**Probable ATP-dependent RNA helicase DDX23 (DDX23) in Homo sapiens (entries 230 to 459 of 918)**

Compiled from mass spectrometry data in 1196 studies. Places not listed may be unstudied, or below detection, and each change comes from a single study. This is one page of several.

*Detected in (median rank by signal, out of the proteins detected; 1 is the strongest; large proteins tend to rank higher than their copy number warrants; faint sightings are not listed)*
• CuFi-5 cells: rank 850 of 3700 (1 study)
• OV81.2 cells: rank 1200 of 7200 (1 study)
• NT2 cells: rank 1100 of 6100 (2 studies, 1100 to 1200)
• hESC-derived organoids: rank 1200 of 7200 (1 study)
• KM12C cells: rank 1200 of 6800 (1 study)
• intermediate monocytes: rank 910 of 4100 (1 study)
• MM6 cells: rank 1100 of 5900 (1 study)
• KM12SM cells: rank 1200 of 6700 (1 study)
• induced regulatory T cells: rank 840 of 3500 (1 study)
• MDA-MB-435 cells: rank 640 of 2000 (1 study)
• 1411H cells: rank 650 of 2100 (1 study)
• breast tumor: rank 980 of 4600 (5 studies, 750 to 1500)
• brain organoids (Homo sapiens with Oropouche virus): rank 1000 of 5200 (1 study)
• giant cell tumor of bone cells: rank 1200 of 7000 (1 study)
• activated CD4+ T cells: rank 850 of 3400 (1 study)
• SK-N-BE(2) cells: rank 1200 of 6600 (2 studies, 670 to 1700)
• SD-1 cells: rank 1100 of 5700 (1 study)
• QBI-293 cells: rank 1200 of 7000 (1 study)
• mobilized peripheral blood CD34+ cells: rank 1300 of 8300 (1 study)
• PC-3 and PC-3M cells: rank 750 of 2600 (1 study)
• HEK293 Flp-In cells: rank 1300 of 8400 (1 study)
• glioma stem cells: rank 1200 of 7000 (3 studies, 1200 to 1500)
• A549 cells (Homo sapiens with Influenza B virus): rank 1100 of 5300 (1 study)
• KARPAS-45 cells: rank 850 of 3400 (1 study)
• OSU-CLL cells: rank 430 of 840 (1 study)
• P12-ICHIKAWA cells: rank 850 of 3300 (1 study)
• HEL92.1.7 cells: rank 1100 of 5800 (1 study)
• LNCaP cells: rank 1100 of 6000 (7 studies, 680 to 1800)
• KG-1 cells: rank 1200 of 6000 (1 study)
• skull bone marrow: rank 980 of 4300 (1 study)
• PL-21 cells: rank 1100 of 5700 (1 study)
• liver sinusoidal endothelial cells: rank 1200 of 6800 (1 study)
• prostate cancer cells: rank 1400 of 8400 (2 studies)
• THP-1 macrophages (Homo sapiens with Vaccinia virus): rank 1300 of 7200 (1 study)
• induced hepatocytes: rank 1200 of 5900 (1 study)
• Huh7 cells: rank 1300 of 7000 (12 studies, middle half 970 to 1400)
• HFFF2 cells (Homo sapiens with Human betaherpesvirus 5): rank 1300 of 6800 (1 study)
• HCCLM3 cells: rank 1200 of 5800 (1 study)
• aortic endothelial cells: rank 1200 of 6100 (2 studies, 1000 to 1400)
• NT2-D1 cells: rank 1100 of 4800 (1 study)
• pericytes (Homo sapiens with Human immunodeficiency virus 1 with Severe acute respiratory syndrome coronavirus 2): rank 1200 of 6500 (1 study)
• ARPE-19 cells: rank 1200 of 6600 (2 studies, 440 to 2000)
• Mono-Mac-6 cells: rank 1200 of 6000 (1 study)
• HPB-ALL cells: rank 870 of 3200 (1 study)
• MEG-01 cells: rank 1300 of 7300 (2 studies, 1000 to 1600)
• Ishikawa cells: rank 1100 of 5400 (2 studies, 290 to 1900)
• ME-1 cells: rank 1200 of 5800 (1 study)
• HSB-2 cells: rank 880 of 3300 (1 study)
• VM-Cub-1 cells: rank 750 of 2400 (1 study)
• pericytes (Homo sapiens with Severe acute respiratory syndrome coronavirus 2): rank 1200 of 6500 (1 study)
• chronic lymphocytic leukemia cells: rank 950 of 3800 (3 studies, 880 to 1200)
• THP-1 cells: rank 1100 of 4800 (17 studies, middle half 890 to 1700)
• ERα-CALUX cells: rank 1100 of 4700 (1 study)
• MV4-11 cells: rank 1200 of 6300 (6 studies, 780 to 1800)
• urothelial tumor cells: rank 940 of 3700 (1 study)
• vertebra bone marrow: rank 1100 of 5400 (1 study)
• U937 cells: rank 1100 of 5400 (6 studies, 610 to 1400)
• KG-1a cells: rank 1200 of 6000 (1 study)
• substantia nigra: rank 620 of 1600 (1 study)
• HepG2 cells: rank 1200 of 5800 (21 studies, middle half 1000 to 1500)
• brainstem organoids: rank 850 of 3000 (1 study)
• H460 cells: rank 1100 of 4800 (2 studies, 1000 to 1100)
• DAOY cells: rank 1200 of 5900 (2 studies, 1100 to 1300)
• 22Rv1 cells: rank 1100 of 5100 (8 studies, middle half 1000 to 1300)
• ovarian carcinoma: rank 1000 of 4400 (1 study)
• iPSC-derived astrocytes (Homo sapiens with JC polyomavirus): rank 1400 of 7600 (1 study)
• NB4 cells: rank 1100 of 4900 (2 studies)
• T24 cells: rank 1000 of 4400 (4 studies, 580 to 1400)
• MKN cells: rank 750 of 2200 (1 study)
• HSC-6 cells: rank 910 of 3200 (1 study)
• BE(2)-C cells: rank 1200 of 5400 (2 studies, 830 to 1500)
• diffuse intrinsic pontine glioma cells: rank 820 of 2600 (1 study)
• MUTZ-3 cells: rank 1000 of 4200 (1 study)
• HaCaT cells: rank 1200 of 5800 (5 studies, 950 to 1700)
• induced neurons: rank 1300 of 6700 (4 studies, 700 to 2200)
• A549-ACE2 cells (Homo sapiens with Severe acute respiratory syndrome coronavirus 2): rank 1200 of 5700 (3 studies, 310 to 1700)
• SKOV3-IP1 cells: rank 1300 of 6300 (1 study)
• iPSC-derived retinal pigment epithelium: rank 1400 of 7600 (1 study)
• UT-7 cells: rank 1200 of 5900 (1 study)
• HK-2 cells (Homo sapiens with Severe acute respiratory syndrome coronavirus 2): rank 1100 of 4300 (1 study)
• cancer-associated fibroblasts: rank 1300 of 6700 (2 studies, 950 to 1700)
• LN-229 cells: rank 880 of 2900 (1 study)
• induced pluripotent stem cells: rank 1400 of 7300 (18 studies, middle half 1100 to 1600)
• nasal mucosa: rank 1000 of 4000 (1 study)
• HEK293T cells: rank 1200 of 5300 (46 studies, middle half 970 to 1500)
• aortic smooth muscle cells: rank 1200 of 5300 (1 study)
• LUHMES cells: rank 1100 of 4700 (2 studies, 910 to 1400)
• choroid plexus organoids: rank 1300 of 6300 (1 study)
• CD34+ bone marrow cells: rank 1100 of 4100 (1 study)
• C1R cells: rank 790 of 2200 (1 study)
• differentiated neurons: rank 950 of 3200 (1 study)
• HCT116 cells: rank 1200 of 5100 (34 studies, middle half 880 to 1500)
• MM.1S cells: rank 1300 of 5600 (8 studies, middle half 1100 to 1800)
• HMy2.C1R cells: rank 1500 of 7700 (1 study)
• bone marrow-derived mesenchymal stromal cells: rank 430 of 650 (1 study)
• A549-ACE2 cells: rank 1300 of 5700 (3 studies, 270 to 1600)
• OCI-AML3 cells: rank 1100 of 4300 (3 studies, 670 to 1400)
• MNT-1 cells: rank 1300 of 5800 (2 studies, 1000 to 1600)
• bone marrow plasma cells: rank 1200 of 4900 (2 studies, 980 to 1400)
• leukemic stem/progenitor cells: rank 1500 of 7800 (1 study)
• MRC-5 cells: rank 1200 of 4700 (2 studies, 1100 to 1200)
• HUVEC: rank 1400 of 6300 (6 studies, 460 to 2700)
• kidney tubules: rank 1200 of 5000 (1 study)
• A-498 cells: rank 1200 of 5300 (2 studies, 850 to 1600)
• BJ-5ta cells: rank 1400 of 6400 (1 study)
• HD-MB03 cells: rank 1100 of 4300 (2 studies, 1100 to 1200)
• MOLM-13 cells: rank 1300 of 5800 (3 studies, 1200 to 1400)
• astrocytes: rank 1100 of 4000 (3 studies, 950 to 2100)
• HMC3 cells: rank 1600 of 8100 (2 studies, 920 to 2200)
• H1688 cells: rank 800 of 2200 (1 study)
• synovial membrane: rank 1400 of 7000 (1 study)
• 451Lu cells: rank 1100 of 4000 (1 study)
• BT-20 cells: rank 1400 of 6000 (2 studies, 630 to 2100)
• Panc 10.05 cells: rank 1300 of 5500 (1 study)
• 293T cells: rank 1300 of 5400 (2 studies, 830 to 1700)
• iPSC-derived myoblasts: rank 1300 of 5700 (1 study)
• PEER cells: rank 1000 of 3400 (1 study)
• IGROV1 cells: rank 1300 of 5200 (1 study)
• Huh1 cells: rank 1400 of 5900 (2 studies, 980 to 1700)
• placenta barrier model: rank 1500 of 7000 (1 study)
• SUIT-2 cells: rank 850 of 2300 (2 studies, 760 to 930)
• kidney tubulointerstitium: rank 1500 of 6800 (1 study)
• LOUCY cells: rank 1100 of 3600 (1 study)
• RS4;11 cells: rank 1400 of 5800 (1 study)
• ALL-SIL cells: rank 1000 of 3300 (1 study)
• stem cell-derived cardiomyocyte aggregates: rank 1100 of 4000 (1 study)
• foreskin fibroblasts: rank 1300 of 5100 (2 studies, 640 to 1900)
• A549 cells (Homo sapiens with Severe acute respiratory syndrome coronavirus 2): rank 1100 of 4100 (4 studies, 640 to 1800)
• prefrontal cortex: rank 1700 of 8500 (1 study)
• epidermis: rank 890 of 2400 (2 studies, 750 to 1000)
• Panc-1 cells: rank 1300 of 5300 (9 studies, middle half 1100 to 1400)
• Capan-2 cells: rank 1100 of 3700 (2 studies, 1000 to 1100)
• cerebral organoids: rank 1300 of 5400 (9 studies, middle half 960 to 1400)
• U-87 MG cells: rank 1300 of 5200 (4 studies, 900 to 1500)
• tumor pericytes: rank 1300 of 5600 (1 study)
• A375 cells: rank 1400 of 6000 (13 studies, middle half 980 to 1700)
• pelvis: rank 1300 of 5400 (1 study)
• SW48 cells: rank 1100 of 3400 (1 study)
• colorectal adenoma: rank 1300 of 5200 (2 studies, 1000 to 1600)
• pluripotent stem cells: rank 1400 of 5600 (1 study)
• WM239A cells: rank 1500 of 7200 (1 study)
• HT-1080 cells: rank 1300 of 5000 (5 studies, 660 to 2300)
• LX-2 cells: rank 1600 of 7300 (2 studies, 1400 to 1800)
• EBC-1 cells: rank 1500 of 7100 (1 study)
• neural stem cell spheroids: rank 940 of 2600 (1 study)
• cholangiocytes: rank 1600 of 7500 (1 study)
• pancreas: rank 1400 of 5400 (4 studies, 1200 to 2000)
• low-grade serous ovarian cancer cells: rank 1100 of 3400 (1 study)
• H1792 cells: rank 990 of 2900 (1 study)
• brain microvascular endothelial cells: rank 1300 of 4900 (5 studies, 1100 to 2300)
• cortical organoids: rank 1300 of 4900 (4 studies, 940 to 1600)
• VL-17A cells: rank 1400 of 6100 (1 study)
• esophagus: rank 1400 of 5800 (3 studies, 1000 to 2300)
• CCRF-CEM cells: rank 1100 of 3600 (1 study)
• HEL cells: rank 1400 of 5500 (1 study)
• pelvis bone marrow: rank 1400 of 5500 (1 study)
• HFF-1 cells (Homo sapiens with Human betaherpesvirus 5): rank 1300 of 5100 (1 study)
• HepAD38 cells: rank 1200 of 4400 (1 study)
• dermis: rank 940 of 2500 (2 studies, 380 to 1500)
• T cells: rank 1200 of 4200 (6 studies, 980 to 1700)
• bone marrow mesenchymal stem cells: rank 1400 of 5500 (2 studies)
• LS174T cells: rank 1300 of 4700 (2 studies, 1200 to 1400)
• iPSC-derived astrocytes: rank 1600 of 6800 (4 studies, 750 to 1700)
• LS1034 cells: rank 1700 of 7900 (1 study)
• HPAC cells: rank 1200 of 4300 (2 studies, 1100 to 1400)
• PC-3 cells: rank 1400 of 5200 (9 studies, middle half 1200 to 1500)
• CD3+ T cells: rank 1100 of 3100 (1 study)
• DLD-1 cells: rank 1200 of 3800 (9 studies, middle half 1100 to 1400)
• HFFF2 cells: rank 1600 of 6700 (1 study)
• NCI-H660 cells: rank 1900 of 9500 (1 study)
• UPMM3 cells: rank 1100 of 3200 (1 study)
• SW1710 cells: rank 960 of 2500 (1 study)
• NUGC cells: rank 910 of 2200 (1 study)
• OMM2.5 cells: rank 1100 of 3400 (1 study)
• JHOC-5 cells: rank 1600 of 6900 (2 studies)
• MCF10A cells: rank 1400 of 5600 (9 studies, middle half 1200 to 1600)
• AGS cells: rank 1400 of 5300 (3 studies, 1400 to 1600)
• pancreatic tumor: rank 1800 of 8200 (2 studies, 1500 to 2000)
• ACHN cells: rank 1100 of 3400 (1 study)
• ovarian tumor: rank 1700 of 7300 (3 studies, 1000 to 1900)
• adrenal gland: rank 1600 of 6900 (2 studies, 1000 to 2200)
• Calu-3 cells: rank 1700 of 7400 (2 studies, 1100 to 2300)
• AC16 cells: rank 1600 of 6500 (2 studies, 1500 to 1700)
• naive pluripotent stem cells: rank 1300 of 4300 (1 study)
• SKM-1 cells: rank 1500 of 6000 (1 study)
• SUP-T1 cells: rank 1000 of 2700 (2 studies, 860 to 1200)
• AsPC-1 cells: rank 1300 of 4000 (3 studies, 860 to 1400)
• mature monocyte-derived dendritic cells (Homo sapiens with human herpesvirus 1): rank 1200 of 3800 (1 study)
• epidermal keratinocytes: rank 1200 of 3400 (2 studies, 1100 to 1200)
• osteoblasts: rank 1700 of 7100 (1 study)
• MOLT-16 cells: rank 1200 of 3400 (1 study)
• mesenchymal stem cells: rank 1600 of 6300 (3 studies, 800 to 1800)
• A431 cells: rank 1800 of 7900 (3 studies, 880 to 2200)
• U2OS cells: rank 1400 of 4800 (20 studies, middle half 1200 to 1700)
• MDA-MB-231 cells: rank 1400 of 4900 (31 studies, middle half 980 to 1900)
• OKF6/TERT1 cells: rank 1300 of 4100 (1 study)
• LM3 cells: rank 1500 of 5300 (1 study)
• midbrain organoids: rank 1600 of 6300 (1 study)
• SK-N-SH cells (Homo sapiens with Japanese encephalitis virus): rank 1100 of 3200 (1 study)
• HPNE cells: rank 1400 of 4900 (1 study)
• HFE cells: rank 830 of 1700 (1 study)
• GP2d cells: rank 1600 of 6200 (1 study)
• umbilical vein endothelial cells: rank 1500 of 5600 (4 studies, 1400 to 2800)
• MO3.13 cells: rank 850 of 1700 (1 study)
• UPMD2 cells: rank 1200 of 3200 (1 study)
• colorectal cancer organoids: rank 1600 of 6200 (3 studies, 430 to 2600)
• SK-N-SH cells (Homo sapiens with West Nile virus): rank 1200 of 3200 (1 study)
• NCI-H292 cells: rank 1600 of 6000 (1 study)
• IMR-32 cells: rank 1200 of 3200 (1 study)
• Ramos cells: rank 1400 of 4500 (5 studies, 1200 to 1700)
• SUIT-2.028 cells: rank 860 of 1700 (1 study)
• SK-N-SH cells: rank 1200 of 3300 (1 study)
• colon cancer cells: rank 1600 of 6100 (1 study)
• Expi293F cells: rank 1200 of 3400 (1 study)
• bone marrow leukemic blasts: rank 970 of 2200 (1 study)
• iPSC-derived neurons: rank 1700 of 6600 (5 studies, 1200 to 3100)
• HK-2 cells: rank 1400 of 4600 (2 studies)
• pluripotent stem cell-derived neurons: rank 1300 of 4100 (1 study)
• SK-N-BE(2)-C cells: rank 1400 of 4700 (1 study)
• A1847 cells: rank 1400 of 4400 (1 study)
• EGI-1 cells: rank 1600 of 5800 (1 study)
• SK-HEP-1 cells: rank 1300 of 3600 (1 study)
• neuroepithelial stem cells: rank 1200 of 3200 (1 study)
• SiHa cells (Homo sapiens with Human papillomavirus type 16): rank 1300 of 3900 (1 study)
• H4 neuroglioma cells: rank 1300 of 3500 (1 study)
• CD4+ CAR-T cells: rank 1500 of 5100 (1 study)
• pancreatic tumor epithelium: rank 1200 of 3200 (1 study)
• pancreatic islets: rank 1600 of 5800 (2 studies, 1500 to 1700)
• Calu-3 cells (Homo sapiens with Severe acute respiratory syndrome coronavirus 2): rank 1800 of 7400 (4 studies, 910 to 2600)
• colorectal tumor: rank 1700 of 6100 (3 studies, 1200 to 2600)